# Canis lupus PLSCR3 Phospholipid scramblase

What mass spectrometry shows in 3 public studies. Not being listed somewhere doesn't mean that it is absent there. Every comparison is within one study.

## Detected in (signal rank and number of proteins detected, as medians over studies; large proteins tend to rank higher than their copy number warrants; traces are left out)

* endothelial colony-forming cells  rank 4900 of 7200 (1 study)

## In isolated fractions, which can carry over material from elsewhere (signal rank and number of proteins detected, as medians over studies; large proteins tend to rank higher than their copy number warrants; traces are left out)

* dog uterine stromal cells, extracellular vesicles  rank 67 of 2200 (1 study)

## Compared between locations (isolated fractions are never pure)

* SEC fraction 3 (EV-enriched) vs intact CSF [pooled cerebrospinal fluid from dogs]: quantified only in SEC fraction 3 (n=3)
* SEC fraction 3 vs SEC fraction 5 [pooled cerebrospinal fluid from dogs]: quantified only in SEC fraction 3 (n=3)